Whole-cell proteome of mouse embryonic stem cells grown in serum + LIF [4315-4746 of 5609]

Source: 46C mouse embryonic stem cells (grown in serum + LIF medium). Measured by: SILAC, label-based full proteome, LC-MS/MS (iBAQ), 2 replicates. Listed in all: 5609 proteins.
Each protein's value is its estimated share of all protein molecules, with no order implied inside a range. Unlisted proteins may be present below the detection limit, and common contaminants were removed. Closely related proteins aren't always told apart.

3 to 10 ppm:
Gene	Description
Abcb6	ATP-binding cassette sub-family B member 6
Abhd6	Monoacylglycerol lipase ABHD6
Acbd5	Acyl-CoA-binding domain-containing protein 5
Acsf3	Malonate--CoA ligase ACSF3, mitochondrial
Actn3	Alpha-actinin-3
Actr1a	Alpha-centractin
Adam10	Disintegrin and metalloproteinase domain-containing protein 10
Adar	Double-stranded RNA-specific adenosine deaminase
Adck1	AarF domain-containing protein kinase 1
Agap3	Arf-GAP with GTPase, ANK repeat and PH domain-containing protein 3
Aif1l	Allograft inflammatory factor 1-like
Aifm2	Ferroptosis suppressor protein 1
Akap10	A-kinase anchor protein 10, mitochondrial
Aktip	AKT-interacting protein
Ambra1	Activating molecule in BECN1-regulated autophagy protein 1
Amfr	E3 ubiquitin-protein ligase AMFR
Angel2	Protein angel homolog 2
Ank3	Ankyrin-3
Anpep	Aminopeptidase N
Apbb1	Amyloid beta precursor protein binding family B member 1
Araf	Serine/threonine-protein kinase A-Raf
Arfgap3	ADP-ribosylation factor GTPase-activating protein 3
Arhgap12	Rho GTPase-activating protein 12
Arhgap19	Rho GTPase-activating protein 19
Arhgap32	Rho GTPase-activating protein 32
Arhgef12	Rho guanine nucleotide exchange factor 12
Arid2	AT-rich interactive domain-containing protein 2
Arid5b	AT-rich interactive domain-containing protein 5B
Atg13	Autophagy-related protein 13
Atg2a	Autophagy-related protein 2 homolog A
Atg2b	Autophagy-related protein 2 homolog B
Atp1b2	Sodium/potassium-transporting ATPase subunit beta-2
Atp2a3	Sarcoplasmic/endoplasmic reticulum calcium ATPase 3
Aup1	Lipid droplet-regulating VLDL assembly factor AUP1
Azi2	5-azacytidine-induced protein 2
Baz1a	Bromodomain adjacent to zinc finger domain protein 1A
Becn1	Beclin-1
Bloc1s5	Biogenesis of lysosome-related organelles complex 1 subunit 5
Brap	BRCA1-associated protein
Brat1	Integrator complex assembly factor BRAT1
Brca1	Breast cancer type 1 susceptibility protein homolog
Brd8	Bromodomain-containing protein 8
Brms1	Breast cancer metastasis-suppressor 1 homolog
Brpf1	Peregrin
Card19	Caspase recruitment domain-containing protein 19
Cask	Peripheral plasma membrane protein CASK
Casp7	Caspase-7
Cavin1	Caveolae-associated protein 1
Ccdc112	Coiled-coil domain-containing protein 112
Ccdc160	Coiled-coil domain-containing protein 160
Ccdc18	Coiled-coil domain-containing protein 18
Ccdc50	Coiled-coil domain-containing protein 50
Ccdc88c	Protein Daple
Ccdc93	Coiled-coil domain-containing protein 93
Ccna2	Cyclin-A2
Ccnc	Cyclin-C
Ccnd3	G1/S-specific cyclin-D3
Ccne1	G1/S-specific cyclin-E1
Ccnl1	Cyclin-L1
Cdc7	Cell division cycle 7-related protein kinase
Cdca2	Cell division cycle-associated protein 2
Cdk13	Cyclin-dependent kinase 13
Cdk5rap1	Mitochondrial tRNA methylthiotransferase CDK5RAP1
Cdyl	Chromodomain Y-like protein
Ceacam1	Cell adhesion molecule CEACAM1
Cep44	Centrosomal protein of 44 kDa
Cep63	Centrosomal protein of 63 kDa
Chn1	N-chimaerin
Chtf18	Chromosome transmission fidelity protein 18 homolog
Ciao3	Cytosolic iron-sulfur assembly component 3
Ckmt1	Creatine kinase U-type, mitochondrial
Cln5	Bis(monoacylglycero)phosphate synthase CLN5
Coq8b	Atypical kinase COQ8B, mitochondrial
Cox11	Cytochrome c oxidase assembly protein COX11, mitochondrial
Ctdnep1	CTD nuclear envelope phosphatase 1
Ctnnal1	Alpha-catulin
Cyhr1	Cysteine and histidine-rich protein 1
Daam1	Disheveled-associated activator of morphogenesis 1
Dbn1	Drebrin
Ddx28	Probable ATP-dependent RNA helicase DDX28
Dhdh	Trans-1,2-dihydrobenzene-1,2-diol dehydrogenase
Dhx40	Probable ATP-dependent RNA helicase DHX40
Dmd	Dystrophin
Dnajc6	Auxilin
Dnmt3b	DNA (cytosine-5)-methyltransferase 3B
Drosha	Ribonuclease 3
DSCC1	Sister chromatid cohesion protein DCC1
Dus1l	tRNA-dihydrouridine(16/17) synthase [NAD(P)(+)]-like
Dus2	tRNA-dihydrouridine(20) synthase [NAD(P)+]-like
Dvl2	Segment polarity protein dishevelled homolog DVL-2
Dync2i2	Cytoplasmic dynein 2 intermediate chain 2
Echdc1	Ethylmalonyl-CoA decarboxylase
Ecpas	Proteasome adapter and scaffold protein ECM29
Efcab14	EF-hand calcium-binding domain-containing protein 14
Ehd3	EH domain-containing protein 3
Eif1ad	Probable RNA-binding protein EIF1AD
Enc1	Ectoderm-neural cortex protein 1
Enpp4	Bis(5'-adenosyl)-triphosphatase enpp4
Ephb3	Ephrin type-B receptor 3
Epop	Elongin BC and Polycomb repressive complex 2-associated protein
Erlec1	Endoplasmic reticulum lectin 1
Exd2	Exonuclease 3'-5' domain-containing protein 2
Exoc2	Exocyst complex component 2
Fam118b	Protein FAM118B
Fam3a	Protein FAM3A
Fbxo28	F-box only protein 28
Fbxo42	F-box only protein 42
Fer	Tyrosine-protein kinase Fer
Fgf4	Fibroblast growth factor 4
Fhip2a	FHF complex subunit HOOK interacting protein 2A
Fibp	Acidic fibroblast growth factor intracellular-binding protein
Fig4	Polyphosphoinositide phosphatase
Firrm	FIGNL1-interacting regulator of recombination and mitosis
Flad1	FAD synthase
Flcn	Folliculin
Fmnl3	Formin-like protein 3
Foxk1	Forkhead box protein K1
Foxo1	Forkhead box protein O1
Foxp4	Forkhead box protein P4
Fsd1	Fibronectin type III and SPRY domain-containing protein 1
Fuca1	Tissue alpha-L-fucosidase
Galnt2	Polypeptide N-acetylgalactosaminyltransferase 2
Gatb	Glutamyl-tRNA(Gln) amidotransferase subunit B, mitochondrial
Gbp1	Guanylate-binding protein 1
Gcdh	Glutaryl-CoA dehydrogenase, mitochondrial
Ggnbp2	Gametogenetin-binding protein 2
Gk5	Glycerol kinase 5
Gna12	Guanine nucleotide-binding protein subunit alpha-12
Gnai1	Guanine nucleotide-binding protein G(i) subunit alpha-1
Golga2	Golgin subfamily A member 2
Gon4l	GON-4-like protein
Gorab	RAB6-interacting golgin
Gphn	Gephyrin
Gpr107	Protein GPR107
Gprc5a	Retinoic acid-induced protein 3
Gstm3	Glutathione S-transferase Mu 3
Gtf3c2	General transcription factor 3C polypeptide 2
Gtpbp8	GTP-binding protein 8
Gtsf1l	Gametocyte-specific factor 1-like
Guf1	Translation factor Guf1, mitochondrial
Gusb	Beta-glucuronidase
H2-Q8/H2-Q7/H2-D1/…	H-2 class I histocompatibility antigen, Q8 alpha chain
Homer1	Homer protein homolog 1
Hs2st1	Heparan sulfate 2-O-sulfotransferase 1
Hsdl2	Hydroxysteroid dehydrogenase-like protein 2
Hspb8	Heat shock protein beta-8
Ice1	Little elongation complex subunit 1
Ints6	Integrator complex subunit 6
Ints8	Integrator complex subunit 8
Itgav	Integrin alpha-V
Itsn1	Intersectin-1
Itsn2	Intersectin-2
Jakmip1	Janus kinase and microtubule-interacting protein 1
Kansl2	KAT8 regulatory NSL complex subunit 2
Kat2a	Histone acetyltransferase KAT2A
Kat5	Histone acetyltransferase KAT5
Kat8	Histone acetyltransferase KAT8
Kiaa2013	Uncharacterized protein KIAA2013
Kif3a	Kinesin-like protein KIF3A
Klf10	Krueppel-like factor 10
Klhl12	Kelch-like protein 12
Ksr1	Kinase suppressor of Ras 1
Lama1	Laminin subunit alpha-1
Lama5	Laminin subunit alpha-5
Lamb2	Laminin subunit beta-2
Lin9	Protein lin-9 homolog
Llgl1	Lethal(2) giant larvae protein homolog 1
Lrch4	Leucine-rich repeat and calponin homology domain-containing protein 4
Lrrc34	Leucine-rich repeat-containing protein 34
Maea	E3 ubiquitin-protein transferase MAEA
Mageb16	Melanoma-associated antigen B16
Magi1	Membrane-associated guanylate kinase, WW and PDZ domain-containing protein 1
Manba	Beta-mannosidase
Map1a	Microtubule-associated protein 1A
Map3k3	Mitogen-activated protein kinase kinase kinase 3
Map3k4	Mitogen-activated protein kinase kinase kinase 4
Map3k7	Mitogen-activated protein kinase kinase kinase 7
Map4k1	Mitogen-activated protein kinase kinase kinase kinase 1
Marchf6	E3 ubiquitin-protein ligase MARCHF6
Mark3/Mark1	MAP/microtubule affinity-regulating kinase 3
Mars2	Methionine--tRNA ligase, mitochondrial
Mastl	Serine/threonine-protein kinase greatwall
Mau2	MAU2 chromatid cohesion factor homolog
Mcat	Malonyl-CoA-acyl carrier protein transacylase, mitochondrial
Mcrs1	Microspherule protein 1
Med24	Mediator of RNA polymerase II transcription subunit 24
Mettl26	Methyltransferase-like 26
Mfn1	Mitofusin-1
Mief1	Mitochondrial dynamics protein MID51
Mier3	Mesoderm induction early response protein 3
Mif4gd	MIF4G domain-containing protein
Mink1/Tnik	Misshapen-like kinase 1
Minpp1	Multiple inositol polyphosphate phosphatase 1
Mlst8	Target of rapamycin complex subunit LST8
Mmadhc	Cobalamin trafficking protein CblD
Mms19	MMS19 nucleotide excision repair protein homolog
Mms22l	Protein MMS22-like
Mmtag2	Multiple myeloma tumor-associated protein 2 homolog
Mon2	Protein MON2 homolog
Mpg	DNA-3-methyladenine glycosylase
Mpp2	MAGUK p55 subfamily member 2
Mtch1	Mitochondrial carrier homolog 1
Mtm1	Myotubularin
Mtmr3	Phosphatidylinositol-3,5-bisphosphate 3-phosphatase MTMR3
Mto1	5-taurinomethyluridine-[tRNA] synthase subunit MTO1, mitochondrial
Mtr	Methionine synthase
Mtrf1	Peptide chain release factor 1, mitochondrial
Mtss1	Protein MTSS 1
Mvk	Mevalonate kinase
Myh14	Myosin-14
Myo10	Unconventional myosin-X
N4bp3	NEDD4-binding protein 3
Naga	Alpha-N-acetylgalactosaminidase
Ncam1	Neural cell adhesion molecule 1
Ncor2	Nuclear receptor corepressor 2
Ndufab1	Acyl carrier protein, mitochondrial
Ndufaf4	NADH dehydrogenase [ubiquinone] 1 alpha subcomplex assembly factor 4
Nemp1	Nuclear envelope integral membrane protein 1
Nes	Nestin
Ngly1	Peptide-N(4)-(N-acetyl-beta-glucosaminyl)asparagine amidase
Nipbl	Nipped-B-like protein
Nme6	Nucleoside diphosphate kinase 6
Noa1	Nitric oxide-associated protein 1
Nova1	RNA-binding protein Nova-1
Nr5a2	Nuclear receptor subfamily 5 group A member 2
Nsl1	Kinetochore-associated protein NSL1 homolog
Nt5dc3	5'-nucleotidase domain-containing protein 3
Ntan1	Protein N-terminal asparagine amidohydrolase
Nudt11/Nudt10	Diphosphoinositol polyphosphate phosphohydrolase 3-beta
Oas1a	2'-5'-oligoadenylate synthase 1A
Osbpl11	Oxysterol-binding protein-related protein 11
Osbpl1a	Oxysterol-binding protein-related protein 1
Otub2	Ubiquitin thioesterase OTUB2
Otx2	Homeobox protein OTX2
Pacsin3	Protein kinase C and casein kinase II substrate protein 3
Padi2	Protein-arginine deiminase type-2
Paxbp1	PAX3- and PAX7-binding protein 1
Pcmtd2	Protein-L-isoaspartate O-methyltransferase domain-containing protein 2
Pdxp	Chronophin
Pdzd8	PDZ domain-containing protein 8
Pgpep1	Pyroglutamyl-peptidase 1
Pim1	Serine/threonine-protein kinase pim-1
Pimreg	Protein PIMREG
Pip4k2a	Phosphatidylinositol 5-phosphate 4-kinase type-2 alpha
Pkd2	Polycystin-2
Pla2g6	85/88 kDa calcium-independent phospholipase A2
Plekhg5	Pleckstrin homology domain-containing family G member 5
Pltp	Phospholipid transfer protein
Plxnb2	Plexin-B2
Pnma5	Paraneoplastic antigen-like protein 5
Pnpla2	Patatin-like phospholipase domain-containing protein 2
Pole2	DNA polymerase epsilon subunit 2
Pom121	Nuclear envelope pore membrane protein POM 121
Pot1	Protection of telomeres protein 1
Prepl	Prolyl endopeptidase-like
Prph	Peripherin
Prrc2a	Protein PRRC2A
Psen1	Presenilin-1
Pter	N-acetyltaurine hydrolase
Pus3	tRNA pseudouridine(38/39) synthase
Pus7l	Pseudouridylate synthase PUS7L
Rab34	Ras-related protein Rab-34
Rab40c	Ras-related protein Rab-40C
Rarg	Retinoic acid receptor gamma
Rb1cc1	RB1-inducible coiled-coil protein 1
Rbbp6	E3 ubiquitin-protein ligase RBBP6
Rbm33	RNA-binding protein 33
Rcc1l	RCC1-like G exchanging factor-like protein
Rce1	CAAX prenyl protease 2
Relch	RAB11-binding protein RELCH
Rere	Arginine-glutamic acid dipeptide repeats protein
Rfx1	MHC class II regulatory factor RFX1
Rhot2	Mitochondrial Rho GTPase 2
Rint1	RAD50-interacting protein 1
Riox1	Ribosomal oxygenase 1
Rlim	E3 ubiquitin-protein ligase RLIM
Rmdn1	Regulator of microtubule dynamics protein 1
Rmi1	RecQ-mediated genome instability protein 1
Rnpc3	RNA-binding region-containing protein 3
Ror2	Tyrosine-protein kinase transmembrane receptor ROR2
Rps6ka5	Ribosomal protein S6 kinase alpha-5
Rrp8	Ribosomal RNA-processing protein 8
S100pbp	S100P-binding protein
Samd4b	Protein Smaug homolog 2
Sars2	Serine--tRNA ligase, mitochondrial
Sass6	Spindle assembly abnormal protein 6 homolog
Sema4b	Semaphorin-4B
Senp6	Sentrin-specific protease 6
Sfxn2	Sideroflexin-2
Sh3d19	SH3 domain-containing protein 19
Slain2	SLAIN motif-containing protein 2
Slc12a2	Solute carrier family 12 member 2
Slc25a10	Mitochondrial dicarboxylate carrier
Slc27a2	Long-chain fatty acid transport protein 2
Slc27a4	Long-chain fatty acid transport protein 4
Slc30a9	Proton-coupled zinc antiporter SLC30A9, mitochondrial
Slc38a1	Sodium-coupled neutral amino acid symporter 1
Slc38a7	Sodium-coupled neutral amino acid transporter 7
Smc6	Structural maintenance of chromosomes protein 6
Snapc1	snRNA-activating protein complex subunit 1
Sorl1	Sortilin-related receptor
Spag5	Sperm-associated antigen 5
Spag9	C-Jun-amino-terminal kinase-interacting protein 4
Spen	Msx2-interacting protein
Spint1	Kunitz-type protease inhibitor 1
Stambp	STAM-binding protein
Stk3	Serine/threonine-protein kinase 3
Stx16	Syntaxin-16
Supt7l	STAGA complex 65 subunit gamma
Synrg	Synergin gamma
Tacc2	Transforming acidic coiled-coil-containing protein 2
Taf1c	TATA box-binding protein-associated factor RNA polymerase I subunit C
Taf2	Transcription initiation factor TFIID subunit 2
Taf6l	TAF6-like RNA polymerase II p300/CBP-associated factor-associated factor 65 kDa subunit 6L
Taok2	Serine/threonine-protein kinase TAO2
Tbc1d1	TBC1 domain family member 1
Tbcel	Tubulin-specific chaperone cofactor E-like protein
Tbck	TBC domain-containing protein kinase-like protein
Tcf25	Ribosome quality control complex subunit TCF25
Tdp2	Tyrosyl-DNA phosphodiesterase 2
Tdrd3	Tudor domain-containing protein 3
Telo2	Telomere length regulation protein TEL2 homolog
Tent2	Poly(A) RNA polymerase GLD2
Thg1l	Probable tRNA(His) guanylyltransferase
Thtpa	Thiamine-triphosphatase
Tm7sf2	Delta(14)-sterol reductase TM7SF2
Tm9sf1	Transmembrane 9 superfamily member 1
Tmem30a	Cell cycle control protein 50A
Tmem63b	Mechanosensitive cation channel TMEM63B
Tonsl	Tonsoku-like protein
Tor2a	Torsin-2A
Traf7	E3 ubiquitin-protein ligase TRAF7
Trappc1	Trafficking protein particle complex subunit 1
Trh	Pro-thyrotropin-releasing hormone
Trim2	Tripartite motif-containing protein 2
Trim3	Tripartite motif-containing protein 3
Trim32	E3 ubiquitin-protein ligase TRIM32
Trim35	E3 ubiquitin-protein ligase TRIM35
Tsc2	Tuberin
Tsen15	tRNA-splicing endonuclease subunit Sen15
Tubgcp3	Gamma-tubulin complex component 3
Tut4	Terminal uridylyltransferase 4
Tut7	Terminal uridylyltransferase 7
Txndc15	Thioredoxin domain-containing protein 15
Txnl4b	Thioredoxin-like protein 4B
Uckl1	Uridine-cytidine kinase-like 1
Usp11	Ubiquitin carboxyl-terminal hydrolase 11
Usp37	Ubiquitin carboxyl-terminal hydrolase 37
Usp46	Ubiquitin carboxyl-terminal hydrolase 46
Vars2	Valine--tRNA ligase, mitochondrial
Vps13c	Intermembrane lipid transfer protein VPS13C
Vps37b	Vacuolar protein sorting-associated protein 37B
Vps39	Vam6/Vps39-like protein
Vps41	Vacuolar protein sorting-associated protein 41 homolog
Wdr35	WD repeat-containing protein 35
Wfs1	Wolframin
Wiz	Protein Wiz
Xiap	E3 ubiquitin-protein ligase XIAP
Xrn1	5'-3' exoribonuclease 1
Xylb	Xylulose kinase
Zcchc9	Zinc finger CCHC domain-containing protein 9
Zfyve1	Zinc finger FYVE domain-containing protein 1
Zmiz2/Zmiz1	Zinc finger MIZ domain-containing protein 2
Znf451	E3 SUMO-protein ligase ZNF451
Znf740	Zinc finger protein 740
Znhit2	Zinc finger HIT domain-containing protein 2
Zrsr2	U2 small nuclear ribonucleoprotein auxiliary factor 35 kDa subunit-related protein 2
Zswim3	Zinc finger SWIM domain-containing protein 3

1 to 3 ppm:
Gene name	Description
Abhd17b	Alpha/beta hydrolase domain-containing protein 17B
Arhgap5	Rho GTPase-activating protein 5
Arid1b	AT-rich interactive domain-containing protein 1B
Arl14epl	ARL14 effector protein-like
Birc2	Baculoviral IAP repeat-containing protein 2
Borcs5	BLOC-1-related complex subunit 5
C2cd5	C2 domain-containing protein 5
Cacul1	CDK2-associated and cullin domain-containing protein 1
Ccdc174	Coiled-coil domain-containing protein 174
Chd7	Chromodomain-helicase-DNA-binding protein 7
Clasrp	CLK4-associating serine/arginine rich protein
Ctsc	Dipeptidyl peptidase 1
Des	Desmin
Dgke	Diacylglycerol kinase epsilon
Dnajb5	DnaJ homolog subfamily B member 5
Dock7	Dedicator of cytokinesis protein 7
Dtl	Denticleless protein homolog
Eif4g3	Eukaryotic translation initiation factor 4 gamma 3
Eng	Endoglin
Fancl	E3 ubiquitin-protein ligase FANCL
Ferry3	FERRY endosomal RAB5 effector complex subunit 3
Gcc1	GRIP and coiled-coil domain-containing protein 1
Gne	Bifunctional UDP-N-acetylglucosamine 2-epimerase/N-acetylmannosamine kinase
Gripap1	GRIP1-associated protein 1
Haspin	Serine/threonine-protein kinase haspin
Iqsec1/Iqsec2	IQ motif and SEC7 domain-containing protein 1
Itch	E3 ubiquitin-protein ligase Itchy
Kcmf1	E3 ubiquitin-protein ligase KCMF1
Keap1	Kelch-like ECH-associated protein 1
Klc3	Kinesin light chain 3
Kmt2b	Histone-lysine N-methyltransferase 2B
Ldah	Lipid droplet-associated hydrolase
Leprot	Leptin receptor gene-related protein
Lrch1	Leucine-rich repeat and calponin homology domain-containing protein 1
Map7d1	MAP7 domain-containing protein 1
Mapre2	Microtubule-associated protein RP/EB family member 2
Med16	Mediator of RNA polymerase II transcription subunit 16
Mios	GATOR2 complex protein MIOS
Mras	Ras-related protein M-Ras
Mtfr2	Mitochondrial fission regulator 2
Nfkb2	Nuclear factor NF-kappa-B p100 subunit
Obsl1	Obscurin-like protein 1
Oma1	Metalloendopeptidase OMA1, mitochondrial
Paox	Peroxisomal N(1)-acetyl-spermine/spermidine oxidase
Prpf40b	Pre-mRNA-processing factor 40 homolog B
Rbck1	RanBP-type and C3HC4-type zinc finger-containing protein 1
Safb2	Scaffold attachment factor B2
Sbf1	Myotubularin-related protein 5
Sirt5	NAD-dependent protein deacylase sirtuin-5, mitochondrial
Socs3	Suppressor of cytokine signaling 3
Spp1	Osteopontin
Tbx3	T-box transcription factor TBX3
Tiam1	Rho guanine nucleotide exchange factor TIAM1
Tnpo2	Transportin-2
Trim13	E3 ubiquitin-protein ligase TRIM13
Ttf1	Transcription termination factor 1
Uvrag	UV radiation resistance-associated protein
Vps11	Vacuolar protein sorting-associated protein 11 homolog
Wdr91	WD repeat-containing protein 91
Wwtr1	WW domain-containing transcription regulator protein 1
Yipf4	Protein YIPF4
Yju2	Splicing factor YJU2
Yju2b	Probable splicing factor YJU2B
Znf532	Zinc finger protein 532